**[Pyruvate dehydrogenase (acetyl-transferring)] kinase isozyme 1, mitochondrial (PDK1) in Homo sapiens (entries 1 to 236 of 472)**

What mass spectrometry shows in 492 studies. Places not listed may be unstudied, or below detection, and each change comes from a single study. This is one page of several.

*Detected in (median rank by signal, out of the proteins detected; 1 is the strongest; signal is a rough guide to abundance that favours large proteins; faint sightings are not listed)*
- iPSC-derived cardiac cells [#320 of 6800 (1 study)]
- bone marrow plasma cells [#340 of 4900 (2 studies, 320 to 370)]
- NCI-H929 cells [#460 of 8500 (1 study)]
- cardiac microtissue [#360 of 3300 (1 study)]
- U1 cells (Homo sapiens with Human immunodeficiency virus 1) [#580 of 6400 (1 study)]
- occipital artery [#510 of 4200 (1 study)]
- iPSC-derived cardiomyocytes [#610 of 4600 (8 studies, middle half 400 to 1200)]
- heart left ventricle [#660 of 4300 (4 studies, 490 to 1000)]
- interventricular septum [#770 of 5400 (1 study)]
- cardiac organoids [#790 of 5200 (2 studies, 640 to 940)]
- left ventricle [#780 of 5000 (5 studies, 640 to 1100)]
- stem cell-derived cardiomyocyte aggregates [#710 of 4000 (1 study)]
- heart [#720 of 3500 (4 studies, 570 to 950)]
- diffuse intrinsic pontine glioma cells [#800 of 3800 (1 study)]
- intestinal organoid monolayers (Homo sapiens with microbial community) [#1100 of 6300 (1 study)]
- left ventricle myocardium [#700 of 2700 (2 studies, 610 to 800)]
- head and neck squamous cell carcinoma tumor [#1300 of 9200 (1 study)]
- colon organoids [#1200 of 7500 (1 study)]
- MM.1S cells [#1000 of 5400 (7 studies, 820 to 1300)]
- U937 cells [#960 of 4600 (4 studies, 670 to 1100)]
- right atrium [#1100 of 5200 (2 studies, 980 to 1300)]
- Merkel cell carcinoma xenograft tumor (Homo sapiens with Mus musculus) [#1600 of 11000 (1 study)]
- iPSC-derived cardioids [#1100 of 4600 (1 study)]
- UMRC-2 cells [#810 of 2400 (1 study)]
- OCI cells [#890 of 2900 (1 study)]
- ME-1 cells [#1300 of 5800 (1 study)]
- myocardium [#940 of 2800 (1 study)]
- right ventricle myocardium [#930 of 2600 (1 study)]
- AMO-1 cells [#1300 of 5300 (1 study)]
- platelets [#1100 of 3300 (6 studies, 660 to 1700)]
- COR-L24 cells [#1700 of 8500 (1 study)]
- right atrial appendage [#1200 of 3900 (1 study)]
- NCI-H660 cells [#2000 of 9500 (1 study)]
- temporal artery [#1300 of 4200 (1 study)]
- proximal tubular epithelial cells [#1600 of 6400 (1 study)]
- left atrium [#1500 of 5300 (1 study)]
- retinal pigment epithelium [#1700 of 7100 (1 study)]
- LNCaP cells [#1700 of 6300 (5 studies, 1400 to 2700)]
- blood platelets [#1100 of 2600 (4 studies, 580 to 1300)]
- HMC3 cells [#2000 of 8100 (2 studies)]
- JJN-3 cells [#2000 of 8400 (1 study)]
- LP-1 cells [#2000 of 8100 (1 study)]
- KCNR cells [#2100 of 8700 (1 study)]
- Mast97 cells [#2200 of 8700 (1 study)]
- OPM-2 cells [#2200 of 8100 (1 study)]
- Flp-In T-REx 293 cells [#2200 of 8300 (1 study)]
- urothelial cells (Homo sapiens with BK polyomavirus) [#2100 of 7500 (1 study)]
- urothelial cells [#2100 of 7500 (1 study)]
- prostate cancer organoids [#2100 of 7100 (1 study)]
- CD4+ T cells [#2200 of 7700 (2 studies, 1600 to 2900)]
- HEK293 Flp-In cells [#2400 of 8400 (1 study)]
- lung tumor [#2100 of 6600 (3 studies, 2000 to 4500)]
- renal proximal tubular epithelial cells [#2300 of 7500 (1 study)]
- iPSC-derived neurons [#2300 of 7500 (4 studies, 1500 to 4200)]
- GP2d cells [#2100 of 6200 (1 study)]
- thoracic aorta [#2200 of 6800 (1 study)]
- renal proximal tubular epithelial cells (Homo sapiens with BK polyomavirus) [#2300 of 7500 (1 study)]
- HL-60 cells [#2000 of 5700 (1 study)]
- jejunal enterocytes [#2100 of 6200 (1 study)]
- jejunal enteroids [#2200 of 6700 (1 study)]
- adrenal gland [#2300 of 6900 (2 studies, 1700 to 2800)]
- Hs 578T cells [#2100 of 5600 (2 studies, 1900 to 2300)]
- skin tumor [#2200 of 6500 (1 study)]
- brown adipocytes [#1500 of 3100 (1 study)]
- colon goblet cells [#2300 of 6800 (1 study)]
- SW1463 cells [#2600 of 8600 (1 study)]
- MEG-01 cells [#2400 of 7300 (2 studies, 1900 to 3000)]
- iPSC-derived midbrain progenitor cells [#2300 of 6700 (1 study)]
- pluripotent stem cells [#2200 of 5600 (1 study)]
- medulloblastoma tumor [#2600 of 8300 (1 study)]
- AML cells [#2300 of 6300 (2 studies, 1900 to 2700)]
- H441 cells [#2500 of 7600 (3 studies, 1900 to 3000)]
- TEX cells [#2400 of 6800 (1 study)]
- cerebral organoids [#2400 of 6800 (5 studies, 1600 to 3100)]
- colorectal tumor [#2600 of 8000 (2 studies, 2400 to 2900)]
- MAST109 cells [#2800 of 8700 (1 study)]
- neurons [#2300 of 5800 (1 study)]
- jejunal mucosa [#2500 of 6400 (1 study)]
- Kasumi-1 cells [#2100 of 4500 (3 studies, 1500 to 3500)]
- colon mucosa [#2200 of 4900 (1 study)]
- transplanted colon organoids [#2500 of 6700 (1 study)]
- left atrial appendage [#1500 of 2200 (1 study)]
- imBMEP-A cells [#1900 of 3500 (1 study)]
- articular chondrocytes [#2700 of 7200 (1 study)]
- naive T cells [#2400 of 5400 (1 study)]
- sperm [#2700 of 6800 (2 studies, 2500 to 2800)]
- double-positive cells [#2500 of 5800 (1 study)]
- IMR-90 cells [#2900 of 7500 (1 study)]
- skeletal muscle [#2300 of 4700 (3 studies, 1900 to 2400)]
- KMS-34 cells [#2300 of 4700 (1 study)]
- HEL92.1.7 cells [#2500 of 5800 (1 study)]
- embryonic stem cells [#3000 of 8000 (4 studies, 2300 to 4300)]
- Caco-2 cells (Homo sapiens with Severe acute respiratory syndrome coronavirus 2) [#2400 of 5200 (1 study)]
- prostate tumor orthograft (Homo sapiens with Mus musculus) [#1800 of 3000 (1 study)]
- MOLT-4 cells [#2700 of 6100 (1 study)]
- peripheral blood mononuclear cells [#2700 of 6100 (4 studies, 1900 to 3700)]
- esophagus [#2600 of 6000 (1 study)]
- MelJuSo cells [#2800 of 6700 (1 study)]
- lung [#3200 of 8800 (3 studies, 2800 to 4500)]
- AML blasts [#2600 of 5800 (2 studies, 2300 to 2900)]
- granulosa cells [#2500 of 5200 (2 studies, 2400 to 2600)]
- subcutaneous adipose tissue [#2400 of 4800 (2 studies, 1400 to 3400)]
- skull [#2300 of 4200 (2 studies, 1800 to 2700)]
- UPMM2 cells [#1900 of 3000 (1 study)]
- UPMM3 cells [#2000 of 3200 (1 study)]
- HepAD38 cells [#2300 of 4400 (1 study)]
- adipocytes [#2200 of 3700 (2 studies, 1700 to 2600)]
- RCC4 cells [#2800 of 6300 (1 study)]
- iPSC-derived midbrain dopaminergic neurons [#2900 of 6800 (2 studies, 1800 to 4100)]
- cortical organoids [#2500 of 4900 (4 studies, 1000 to 3400)]
- anterior lens capsule [#2600 of 5500 (1 study)]
- KBM-7 cells [#3100 of 7500 (1 study)]
- induced neurons [#2900 of 6400 (5 studies, 2000 to 4100)]
- soleus muscle [#2200 of 3600 (1 study)]
- KM12C cells [#3000 of 6800 (1 study)]
- BT-549 cells [#3100 of 7500 (1 study)]
- telencephalic organoids [#2800 of 5900 (1 study)]
- kidney [#2500 of 4600 (2 studies, 1600 to 3400)]
- PEO1 cells [#2900 of 6300 (1 study)]
- HEK293T cells [#3100 of 7300 (13 studies, middle half 2300 to 3700)]
- leukemic stem/progenitor cells [#3200 of 7800 (1 study)]
- RPMI-8226 cells [#2900 of 6200 (2 studies, 2800 to 3000)]
- WaGa cells (Homo sapiens with Merkel cell polyomavirus) [#2400 of 4200 (1 study)]
- conventional CD4+ T cells [#2000 of 3000 (1 study)]
- cartilage chondrocytes [#2100 of 3100 (1 study)]
- peripheral blood AML blasts [#2800 of 5500 (1 study)]
- high-grade glioma [#2500 of 4600 (1 study)]
- SNU-387 cells [#3000 of 6300 (2 studies, 1600 to 4400)]
- 143B cells [#2500 of 4500 (1 study)]
- medulloblastoma [#3300 of 7700 (2 studies, 2600 to 4100)]
- regulatory T cells [#2100 of 3100 (1 study)]
- paraganglioma [#2200 of 3500 (1 study)]
- brain [#2800 of 5500 (2 studies, 2200 to 3500)]
- enteroids [#3000 of 6300 (1 study)]
- induced regulatory T cells [#2300 of 3500 (1 study)]
- Calu-3 cells (Homo sapiens with Severe acute respiratory syndrome coronavirus 2) [#2900 of 5800 (2 studies, 1800 to 4100)]
- KYSE-270 cells [#3500 of 8300 (1 study)]
- KM12 cells [#3200 of 6700 (1 study)]
- D283 Med cells [#3800 of 9600 (1 study)]
- cultured cancer cells [#3600 of 8300 (1 study)]
- mobilized peripheral blood CD34+ cells [#3600 of 8300 (1 study)]
- QBI-293 cells [#3300 of 7000 (1 study)]
- temporal cortex [#2700 of 4800 (2 studies, 2500 to 2900)]
- patient-derived tumoroids [#3200 of 6600 (1 study)]
- VCaP cells [#3100 of 6300 (2 studies, 2900 to 3400)]
- foreskin fibroblasts [#3700 of 9000 (1 study)]
- kidney tubules [#2800 of 5000 (1 study)]
- SH-SY5Y cells [#3700 of 8400 (9 studies, middle half 3400 to 4200)]
- SK-N-BE(2) cells [#3200 of 6600 (2 studies, 3100 to 3400)]
- GAMG cells [#3300 of 7000 (2 studies, 2500 to 4200)]
- colorectal adenoma [#2900 of 5200 (2 studies, 2800 to 3000)]
- BJ-5ta cells [#3200 of 6400 (1 study)]
- PC-3 cells [#3400 of 7200 (6 studies, 2600 to 4200)]
- LS180 cells [#4200 of 11000 (1 study)]
- ovarian carcinoma [#2700 of 4400 (1 study)]
- acute myeloid leukemia cells [#2700 of 4300 (1 study)]
- iPSC-derived dopaminergic neurons [#3800 of 8800 (1 study)]
- glioblastoma [#3700 of 8300 (2 studies, 2900 to 4500)]
- 22Rv1 cells [#3200 of 6000 (2 studies, 3100 to 3200)]
- NB4 cells [#3200 of 6000 (1 study)]
- HepG2 cells [#3600 of 7800 (12 studies, middle half 2600 to 4200)]
- nasal mucosa [#2600 of 4000 (1 study)]
- A2780 cells [#3600 of 7600 (2 studies, 3200 to 4000)]
- skin [#2500 of 3700 (1 study)]
- HEK293 cells [#3500 of 7100 (23 studies, middle half 3200 to 4700)]
- ARPE-19 cells [#3400 of 6600 (2 studies, 3100 to 3600)]
- MUTZ-3 cells [#2700 of 4200 (1 study)]
- intestinal epithelial cell monolayers [#3100 of 5500 (1 study)]
- prostate cancer cells [#4100 of 9600 (1 study)]
- LNCaP AI cells [#3400 of 6700 (1 study)]
- MDA-MB-231 cells [#3400 of 6600 (9 studies, middle half 2800 to 4300)]
- EOL-1 cells [#3200 of 5900 (1 study)]
- neural progenitor cells [#3400 of 6500 (2 studies, 2600 to 4200)]
- K562 cells [#3700 of 7600 (10 studies, middle half 3200 to 4400)]
- T cells [#2600 of 3700 (1 study)]
- N/TERT-1 keratinocytes [#3500 of 6900 (1 study)]
- iPS cells [#2800 of 4300 (3 studies, 2300 to 5800)]
- HT-1080 cells [#3900 of 8500 (2 studies, 3900 to 4000)]
- embryoid bodies [#2900 of 4700 (1 study)]
- Flp-In 293 cells [#3700 of 7700 (1 study)]
- pancreatic islets [#3600 of 6900 (1 study)]
- iPSC-derived neural cells [#3900 of 8300 (1 study)]
- breast tumor [#2900 of 4600 (3 studies, 640 to 3000)]
- RKO cells [#3500 of 6600 (4 studies, 2800 to 5000)]
- OV231 cells [#3700 of 7200 (1 study)]
- VL-17A cells [#3400 of 6100 (1 study)]
- NALM-6 cells [#3900 of 8100 (1 study)]
- T-REx-293 cells [#4100 of 8900 (1 study)]
- CD4+CCR6+ T cells [#3100 of 5000 (1 study)]
- AC16 cells [#3500 of 6500 (2 studies, 3400 to 3700)]
- vertebra [#3300 of 5700 (1 study)]
- Jurkat cells [#3800 of 7500 (8 studies, middle half 3200 to 4500)]
- exocrine pancreas [#3600 of 6700 (1 study)]
- pancreatic cancer cells [#3400 of 5900 (2 studies, 1400 to 5400)]
- NB1 cells [#4100 of 8300 (2 studies, 3600 to 4500)]
- SNU-423 cells [#3600 of 6600 (1 study)]
- peripheral blood leukemia cells [#3300 of 5600 (3 studies, 2900 to 3500)]
- liver spheroids [#3400 of 5900 (1 study)]
- substantia nigra [#3200 of 5200 (1 study)]
- MFM223 and MDA-MB-231 cells [#3700 of 6900 (1 study)]
- BT-474 cells [#3800 of 7300 (2 studies, 3000 to 4600)]
- TT cells [#4000 of 8100 (1 study)]
- RH36 cells [#3000 of 4300 (1 study)]
- vertebra bone marrow [#3400 of 5400 (1 study)]
- melanoma [#3900 of 7300 (1 study)]
- midbrain organoids [#3600 of 6300 (1 study)]
- SW480 cells [#4100 of 8000 (2 studies, 4000 to 4200)]
- craniopharyngioma [#3300 of 5300 (1 study)]
- pelvis bone marrow [#3400 of 5500 (1 study)]
- dentate gyrus [#3200 of 4900 (1 study)]
- HEL cells [#3400 of 5500 (1 study)]
- bile duct [#3100 of 4600 (1 study)]
- stem cell-derived cerebral organoids [#3400 of 5600 (1 study)]
- MDA-MB-468 cells [#4300 of 8800 (2 studies)]
- WM239A cells [#3900 of 7100 (1 study)]
- breast [#3800 of 6600 (2 studies, 3700 to 3800)]
- placenta barrier model [#3900 of 7200 (1 study)]
- THP-1 cells [#3700 of 6200 (3 studies, 3400 to 4100)]
- KM12SM cells [#3800 of 6700 (1 study)]
- OCI-AML2 cells [#3700 of 6100 (1 study)]
- colon [#3200 of 4800 (3 studies, 2700 to 4300)]
- memory T cells [#3500 of 5500 (1 study)]
- valve interstitial cells [#4100 of 7600 (1 study)]
- ovarian tumor [#4000 of 7300 (3 studies, 2700 to 4200)]
- iPSC-derived neuronal cells [#4100 of 7600 (1 study)]
- KG-1 cells [#3700 of 6000 (1 study)]
- dermal fibroblasts [#4000 of 7200 (2 studies, 3700 to 4300)]
- prefrontal cortex [#4400 of 8500 (1 study)]
- pelvis [#3500 of 5400 (1 study)]
- SET-2 cells [#3700 of 5900 (1 study)]
- SK-N-BE(2)-C cells [#3300 of 4700 (1 study)]
- MV4-11 cells [#4000 of 7000 (4 studies, 3900 to 4400)]
- cultured adipocytes [#3700 of 6000 (1 study)]
- OVCAR-3 cells [#4500 of 8700 (2 studies, 3400 to 5600)]
- OCI-Ly1 cells [#4300 of 7900 (1 study)]
- HFFF-TERT fibroblasts (Homo sapiens with Vaccinia virus) [#4100 of 6900 (2 studies, 3300 to 4800)]